Chlorocebus sabaeus UQCRC1 – Ubiquinol-cytochrome c reductase core protein 1 [A0A0D9RSN1]

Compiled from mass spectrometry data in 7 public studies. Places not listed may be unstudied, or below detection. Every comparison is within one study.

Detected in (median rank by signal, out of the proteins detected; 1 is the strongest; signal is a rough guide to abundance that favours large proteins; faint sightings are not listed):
COS-7 cells | #450 of 7900 (1 study)
Vero E6 cells (Chlorocebus sabaeus with Severe acute respiratory syndrome coronavirus 2) | #370 of 2000 (6 studies, 260 to 2000)
Vero E6 cells | #2100 of 6100 (1 study)